NVIE_020330 (Acetoacetyl-CoA thiolase) in Nitrososphaera viennensis

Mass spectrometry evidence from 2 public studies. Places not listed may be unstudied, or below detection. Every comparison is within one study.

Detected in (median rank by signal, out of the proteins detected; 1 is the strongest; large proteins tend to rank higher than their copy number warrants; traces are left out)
• cultured cells	rank 160 of 1100 (2 studies, 56 to 260)

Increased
• Nitrososphaera viennensis strain EN76 cultures | 0.1 mM vs 2 mM inorganic carbon, with catalase | 4.3× (n=9)
• Nitrososphaera viennensis strain EN76 cultures | 0 mM vs 0.25 mM inorganic carbon, with pyruvate | 3.2× (n=5)
• Nitrososphaera viennensis strain EN76 cultures | 0.1 mM vs 0.25 mM inorganic carbon, with pyruvate | 2.7× (n=5)